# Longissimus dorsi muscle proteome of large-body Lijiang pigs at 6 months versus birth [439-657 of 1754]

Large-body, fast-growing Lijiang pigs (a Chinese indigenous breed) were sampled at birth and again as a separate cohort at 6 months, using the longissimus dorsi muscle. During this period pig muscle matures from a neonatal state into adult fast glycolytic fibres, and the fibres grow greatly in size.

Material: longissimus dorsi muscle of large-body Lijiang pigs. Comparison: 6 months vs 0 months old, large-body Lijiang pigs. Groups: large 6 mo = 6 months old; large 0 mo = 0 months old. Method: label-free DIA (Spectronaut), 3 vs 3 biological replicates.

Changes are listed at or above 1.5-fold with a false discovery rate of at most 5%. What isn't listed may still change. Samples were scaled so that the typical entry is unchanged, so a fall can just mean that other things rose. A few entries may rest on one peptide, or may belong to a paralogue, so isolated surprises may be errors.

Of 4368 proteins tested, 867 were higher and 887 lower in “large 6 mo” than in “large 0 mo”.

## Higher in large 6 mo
- C8G, complement C8 gamma chain [4.2x, 3/3 agree]
- HSD17B12, hydroxysteroid 17-beta dehydrogenase 12 [4.2x, 3/3 agree]
- ENSSSCP00000061845.1 [4.2x, 3/3 agree]
- CFI, complement factor I [4.1x, 3/3 agree]
- TNNT1, troponin T1, slow skeletal type [4.1x, 3/3 agree]
- ENSSSCP00000075567.1, tropomyosin 3 [4.1x, 3/3 agree]
- PLCD4, phospholipase C delta 4 [4.1x, 3/3 agree]
- PLIN4, perilipin 4 [4.1x, 3/3 agree]
- CTSH, Pro-cathepsin H [4x, 2/2 agree]
- MAN2A2, mannosidase alpha class 2A member 2 [4x, 3/3 agree]
- DUSP29, dual specificity phosphatase 29 [4x, 3/3 agree]
- ILRUN, inflammation and lipid regulator with UBA-like and NBR1-like domains [4x, 3/3 agree]
- ENSSSCP00000002696.2 [4x, 3/3 agree]
- ENSSSCP00000057344.2 [4x, 3/3 agree]
- ENSSSCP00000075205.1 [4x, 3/3 agree]
- TNNI1, troponin I1, slow skeletal type [3.9x, 3/3 agree]
- GPN1, GPN-loop GTPase 1 [3.9x, 2/2 agree]
- CCDC87, coiled-coil domain containing 87 [3.9x, 2/2 agree]
- PCMT1, protein-L-isoaspartate (D-aspartate) O-methyltransferase [3.9x, 3/3 agree]
- FGG, fibrinogen gamma chain [3.9x, 3/3 agree]
- RRAD, RRAD, Ras related glycolysis inhibitor and calcium channel regulator [3.9x, 3/3 agree]
- CLIC5, chloride intracellular channel 5 [3.9x, 3/3 agree]
- ENSSSCP00000060053.2 [3.9x, 3/3 agree]
- UBE2D4, ubiquitin conjugating enzyme E2 D4 (putative) [3.8x, 3/3 agree]
- SCRN2, secernin 2 [3.8x, 3/3 agree]
- DNAJC7, DnaJ heat shock protein family (Hsp40) member C7 [3.8x, 3/3 agree]
- GLO1, glyoxalase I [3.8x, 3/3 agree]
- PDLIM5, PDZ and LIM domain 5 [3.8x, 3/3 agree]
- SPR, sepiapterin reductase [3.8x, 3/3 agree]
- KTI12, KTI12 chromatin associated homolog [3.8x, 3/3 agree]
- FGB, fibrinogen beta chain [3.7x, 3/3 agree]
- IFRD1, Interferon-related developmental regulator 1 [3.7x, 3/3 agree]
- GPX3, glutathione peroxidase 3 [3.7x, 3/3 agree]
- MEMO1, mediator of cell motility 1 [3.7x, 3/3 agree]
- IMPA2, inositol monophosphatase 2 [3.7x, 3/3 agree]
- CRYAB, Alpha-crystallin B chain [3.7x, 3/3 agree]
- LMF1, lipase maturation factor 1 [3.7x, 3/3 agree]
- PAEP, Beta-lactoglobulin-1A/1C [3.7x, 3/3 agree]
- PRDX6, Peroxiredoxin-6 [3.7x, 3/3 agree]
- GADL1, glutamate decarboxylase like 1 [3.7x, 3/3 agree]
- CAPZA2, F-actin-capping protein subunit alpha-2 [3.7x, 3/3 agree]
- CAPN3, calpain 3 [3.6x, 3/3 agree]
- ENSSSCP00000037262.2 [3.6x, 3/3 agree]
- SYNPO2, synaptopodin 2 [3.6x, 3/3 agree]
- ACTC1, actin alpha cardiac muscle 1 [3.6x, 3/3 agree]
- ALDH2, Aldehyde dehydrogenase, mitochondrial [3.6x, 3/3 agree]
- LSMEM1, leucine rich single-pass membrane protein 1 [3.6x, 3/3 agree]
- ENSSSCP00000002865.4, junctophilin 3 [3.6x, 3/3 agree]
- R3HDM2, R3H domain containing 2 [3.6x, 3/3 agree]
- ENSSSCP00000009602.4, fibrinogen alpha chain [3.6x, 3/3 agree]
- TMOD1, tropomodulin 1 [3.6x, 3/3 agree]
- PPP1R3A, protein phosphatase 1 regulatory subunit 3A [3.6x, 3/3 agree]
- SMTNL2, smoothelin like 2 [3.6x, 3/3 agree]
- ANXA7, annexin A7 [3.6x, 3/3 agree]
- HIF1AN, hypoxia inducible factor 1 subunit alpha inhibitor [3.6x, 3/3 agree]
- STARD10, StAR related lipid transfer domain containing 10 [3.6x, 3/3 agree]
- ENSSSCP00000010514.2 [3.6x, 3/3 agree]
- ENSSSCP00000049307.1 [3.6x, 3/3 agree]
- PI16, peptidase inhibitor 16 [3.6x, 3/3 agree]
- ENSSSCP00000009586.3 [3.5x, 3/3 agree]
- NIT1, nitrilase 1 [3.5x, 3/3 agree]
- CCDC88C, coiled-coil domain containing 88C [3.5x, 3/3 agree]
- LSM5, LSM5 homolog, U6 small nuclear RNA and mRNA degradation associated [3.5x, 3/3 agree]
- PSPH, phosphoserine phosphatase [3.5x, 3/3 agree]
- DEPTOR, DEP domain containing MTOR interacting protein [3.5x, 3/3 agree]
- HIKESHI, heat shock protein nuclear import factor hikeshi [3.5x, 3/3 agree]
- HHATL, hedgehog acyltransferase like [3.5x, 3/3 agree]
- ENSSSCP00000018662.4 [3.5x, 3/3 agree]
- PDLIM3, PDZ and LIM domain protein 3 [3.5x, 3/3 agree]
- PCYOX1, prenylcysteine oxidase 1 [3.5x, 3/3 agree]
- ACACA, acetyl-CoA carboxylase alpha [3.5x, 3/3 agree]
- CUEDC2, CUE domain containing 2 [3.5x, 3/3 agree]
- CAMK2D, calcium/calmodulin dependent protein kinase II delta [3.5x, 3/3 agree]
- SCRN3, secernin 3 [3.5x, 3/3 agree]
- CAND2, cullin associated and neddylation dissociated 2 (putative) [3.4x, 3/3 agree]
- PARK7, Parkinsonism associated deglycase [3.4x, 3/3 agree]
- OARD1, O-acyl-ADP-ribose deacylase 1 [3.4x, 3/3 agree]
- TMEM186, transmembrane protein 186 [3.4x, 3/3 agree]
- C8B, complement C8 beta chain [3.4x, 3/3 agree]
- NPC1, NPC intracellular cholesterol transporter 1 [3.4x, 2/2 agree]
- BLMH, bleomycin hydrolase [3.4x, 3/3 agree]
- GRHPR, glyoxylate and hydroxypyruvate reductase [3.3x, 3/3 agree]
- GPX4, Phospholipid hydroperoxide glutathione peroxidase [3.3x, 3/3 agree]
- CACNA1S, calcium voltage-gated channel subunit alpha1 S [3.3x, 3/3 agree]
- TAPBP, TAP binding protein [3.3x, 3/3 agree]
- FITM1, fat storage inducing transmembrane protein 1 [3.3x, 3/3 agree]
- A2M, alpha-2-macroglobulin [3.3x, 3/3 agree]
- MYH7, Myosin-7 [3.3x, 3/3 agree]
- ALDH1A3, aldehyde dehydrogenase 1 family member A3 [3.3x, 3/3 agree]
- DDHD2, DDHD domain containing 2 [3.3x, 3/3 agree]
- TUBA8, tubulin alpha 8 [3.3x, 3/3 agree]
- ASL, argininosuccinate lyase [3.3x, 3/3 agree]
- RETSAT, retinol saturase [3.3x, 3/3 agree]
- EEF2K, eukaryotic elongation factor 2 kinase [3.3x, 3/3 agree]
- SAR1B, secretion associated Ras related GTPase 1B [3.3x, 3/3 agree]
- CEP290, centrosomal protein 290 [3.3x, 3/3 agree]
- EMC7, ER membrane protein complex subunit 7 [3.2x, 3/3 agree]
- C4orf54, chromosome 4 open reading frame 54 [3.2x, 3/3 agree]
- DHDH, Trans-1,2-dihydrobenzene-1,2-diol dehydrogenase [3.2x, 3/3 agree]
- CACNB1, calcium voltage-gated channel auxiliary subunit beta 1 [3.2x, 3/3 agree]
- RDH11, retinol dehydrogenase 11 [3.2x, 3/3 agree]
- IRS1, insulin receptor substrate 1 [3.2x, 3/3 agree]
- UCHL3, ubiquitin C-terminal hydrolase L3 [3.2x, 3/3 agree]
- SOS1, SOS Ras/Rac guanine nucleotide exchange factor 1 [3.2x, 3/3 agree]
- GPD2, glycerol-3-phosphate dehydrogenase 2 [3.1x, 3/3 agree]
- MPI, mannose phosphate isomerase [3.1x, 3/3 agree]
- CMYA5, cardiomyopathy associated 5 [3.1x, 3/3 agree]
- TRIM72, tripartite motif containing 72 [3.1x, 3/3 agree]
- EML2, EMAP like 2 [3.1x, 3/3 agree]

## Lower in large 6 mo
- DHX9, DExH-box helicase 9 [2.7x, 3/3 agree]
- CD47, CD47 molecule [2.7x, 3/3 agree]
- ENSSSCP00000057134.1, nipsnap homolog 3A [2.7x, 3/3 agree]
- RAD21, RAD21 cohesin complex component [2.7x, 3/3 agree]
- TXNIP, Thioredoxin-interacting protein [2.7x, 2/2 agree]
- ADAM10, Disintegrin and metalloproteinase domain-containing protein 10 [2.7x, 3/3 agree]
- ENSSSCP00000047792.1, splicing factor 3b subunit 1 [2.7x, 3/3 agree]
- NPM1, nucleophosmin 1 [2.7x, 3/3 agree]
- DDAH2, dimethylarginine dimethylaminohydrolase 2 [2.7x, 3/3 agree]
- H2AC20, H2A clustered histone 20 [2.7x, 3/3 agree]
- SPON1, spondin 1 [2.7x, 3/3 agree]
- AQP1, aquaporin 1 (Colton blood group) [2.7x, 3/3 agree]
- SMARCE1, SWI/SNF related, matrix associated, actin dependent regulator of chromatin, subfamily e, member 1 [2.7x, 3/3 agree]
- ENPP1, ectonucleotide pyrophosphatase/phosphodiesterase 1 [2.7x, 3/3 agree]
- LAMC1, laminin subunit gamma 1 [2.7x, 3/3 agree]
- ENSSSCP00000002548.3 [2.6x, 3/3 agree]
- PGM2, phosphoglucomutase 2 [2.6x, 3/3 agree]
- COX4I2, cytochrome c oxidase subunit 4I2 [2.6x, 2/2 agree]
- MEF2D, myocyte enhancer factor 2D [2.6x, 3/3 agree]
- NAGA, alpha-N-acetylgalactosaminidase [2.6x, 3/3 agree]
- TUBB6, tubulin beta 6 class V [2.6x, 3/3 agree]
- ENSSSCP00000017534.4 [2.6x, 3/3 agree]
- GNAI3, G protein subunit alpha i3 [2.6x, 3/3 agree]
- ENSSSCP00000068542.1 [2.6x, 3/3 agree]
- SPTBN1, spectrin beta, non-erythrocytic 1 [2.6x, 3/3 agree]
- COL4A1, collagen type IV alpha 1 chain [2.6x, 3/3 agree]
- HPRT1, Hypoxanthine-guanine phosphoribosyltransferase [2.6x, 3/3 agree]
- TANGO2, transport and golgi organization 2 homolog [2.6x, 3/3 agree]
- P3H1, prolyl 3-hydroxylase 1 [2.6x, 3/3 agree]
- HNRNPL, heterogeneous nuclear ribonucleoprotein L [2.6x, 3/3 agree]
- PSPC1, paraspeckle component 1 [2.6x, 3/3 agree]
- ENSSSCP00000054427.1, DEAD-box helicase 17 [2.6x, 3/3 agree]
- SRSF4, serine and arginine rich splicing factor 4 [2.6x, 3/3 agree]
- SNRPE, small nuclear ribonucleoprotein polypeptide E [2.6x, 3/3 agree]
- ENSSSCP00000050515.1 [2.6x, 3/3 agree]
- GPX7, glutathione peroxidase 7 [2.6x, 3/3 agree]
- CLIC4, chloride intracellular channel 4 [2.5x, 3/3 agree]
- ENSSSCP00000041317.1, small nuclear ribonucleoprotein polypeptide B2 [2.5x, 3/3 agree]
- FKBP9, FKBP prolyl isomerase 9 [2.5x, 3/3 agree]
- SF3A1, splicing factor 3a subunit 1 [2.5x, 3/3 agree]
- SEPTIN9, septin 9 [2.5x, 3/3 agree]
- API5, apoptosis inhibitor 5 [2.5x, 3/3 agree]
- ENSSSCP00000027892.3, pterin-4 alpha-carbinolamine dehydratase 2 [2.5x, 3/3 agree]
- RBMS1, RNA binding motif single stranded interacting protein 1 [2.5x, 3/3 agree]
- SF3B5, splicing factor 3b subunit 5 [2.5x, 3/3 agree]
- NCOA5, nuclear receptor coactivator 5 [2.5x, 3/3 agree]
- ITGB1, integrin subunit beta 1 [2.5x, 3/3 agree]
- H2AZ2, H2A.Z variant histone 2 [2.5x, 3/3 agree]
- DPYSL2, dihydropyrimidinase like 2 [2.5x, 3/3 agree]
- AP4S1, adaptor related protein complex 4 subunit sigma 1 [2.5x, 3/3 agree]
- SNRPC, small nuclear ribonucleoprotein polypeptide C [2.5x, 3/3 agree]
- SHMT2, serine hydroxymethyltransferase 2 [2.5x, 3/3 agree]
- NUDT3, nudix hydrolase 3 [2.5x, 3/3 agree]
- SRSF10, serine and arginine rich splicing factor 10 [2.5x, 3/3 agree]
- HNRNPH1, heteroous nuclear ribonucleoprotein H1 [2.5x, 3/3 agree]
- TMEM177, transmembrane protein 177 [2.5x, 3/3 agree]
- EFEMP2, EGF containing fibulin extracellular matrix protein 2 [2.5x, 3/3 agree]
- CDC42EP1, CDC42 effector protein 1 [2.5x, 3/3 agree]
- SNRPD1, small nuclear ribonucleoprotein D1 polypeptide [2.5x, 3/3 agree]
- ACTL6A, actin like 6A [2.5x, 3/3 agree]
- ENSSSCP00000019428.2, RNA binding motif protein 3 [2.5x, 3/3 agree]
- SF3B3, splicing factor 3b subunit 3 [2.5x, 3/3 agree]
- LSM14A, LSM14A mRNA processing body assembly factor [2.5x, 3/3 agree]
- NOP58, NOP58 ribonucleoprotein [2.5x, 3/3 agree]
- SEPTIN8, septin 8 [2.4x, 3/3 agree]
- SNRPD2, small nuclear ribonucleoprotein D2 polypeptide [2.4x, 3/3 agree]
- ALPL, alkaline phosphatase, biomineralization associated [2.4x, 3/3 agree]
- MCAM, melanoma cell adhesion molecule [2.4x, 3/3 agree]
- RFTN1, raftlin, lipid raft linker 1 [2.4x, 3/3 agree]
- NFIX, nuclear factor I X [2.4x, 3/3 agree]
- NOP56, NOP56 ribonucleoprotein [2.4x, 3/3 agree]
- HSPA12B, heat shock protein family A (Hsp70) member 12B [2.4x, 3/3 agree]
- PTBP1, polypyrimidine tract binding protein 1 [2.4x, 3/3 agree]
- ENSSSCP00000047252.1 [2.4x, 3/3 agree]
- HSPB11, heat shock protein family B (small) member 11 [2.4x, 3/3 agree]
- PARP3, poly(ADP-ribose) polymerase family member 3 [2.4x, 3/3 agree]
- SF3B4, splicing factor 3b subunit 4 [2.4x, 3/3 agree]
- ARF4, ADP ribosylation factor 4 [2.4x, 3/3 agree]
- ENSSSCP00000029555.3, RBMX like 1 [2.4x, 3/3 agree]
- LVRN, laeverin [2.4x, 3/3 agree]
- TPP1, tripeptidyl peptidase 1 [2.4x, 3/3 agree]
- MCM7, minichromosome maintenance complex component 7 [2.4x, 2/2 agree]
- THOC1, THO complex 1 [2.4x, 3/3 agree]
- SART3, spliceosome associated factor 3, U4/U6 recycling protein [2.4x, 3/3 agree]
- RALB, RAS like proto-onco B [2.4x, 3/3 agree]
- COX17, cytochrome c oxidase copper chaperone COX17 [2.4x, 3/3 agree]
- TOMM22, translocase of outer mitochondrial membrane 22 [2.4x, 3/3 agree]
- SEL1L, SEL1L adaptor subunit of ERAD E3 ubiquitin ligase [2.4x, 3/3 agree]
- CAV2, Caveolin-2 [2.4x, 3/3 agree]
- MRPL46, mitochondrial ribosomal protein L46 [2.4x, 3/3 agree]
- LGMN, legumain [2.4x, 3/3 agree]
- ENSSSCP00000057274.1 [2.4x, 3/3 agree]
- GLB1, galactosidase beta 1 [2.4x, 3/3 agree]
- ZRANB2, zinc finger RANBP2-type containing 2 [2.4x, 3/3 agree]
- PRCC, proline rich mitotic checkpoint control factor [2.3x, 3/3 agree]
- PABPN1, poly(A) binding protein nuclear 1 [2.3x, 3/3 agree]
- NID1, nidogen 1 [2.3x, 3/3 agree]
- NAGLU, N-acetyl-alpha-glucosaminidase [2.3x, 3/3 agree]
- SRM, spermidine synthase [2.3x, 3/3 agree]
- RAE1, mRNA export factor [2.3x, 3/3 agree]
- SARNP, SAP domain containing ribonucleoprotein [2.3x, 3/3 agree]
- STOM, stomatin [2.3x, 3/3 agree]
- SRI, sorcin [2.3x, 3/3 agree]
- LMNA, lamin A/C [2.3x, 3/3 agree]
- ATP2B4, ATPase plasma membrane Ca2+ transporting 4 [2.3x, 3/3 agree]
- SERBP1, SERPINE1 mRNA binding protein 1 [2.3x, 3/3 agree]
- PRPF19, pre-mRNA processing factor 19 [2.3x, 3/3 agree]
- CNN3, calponin 3 [2.3x, 3/3 agree]
- RANBP1, RAN binding protein 1 [2.3x, 3/3 agree]
- MRPL49, mitochondrial ribosomal protein L49 [2.3x, 3/3 agree]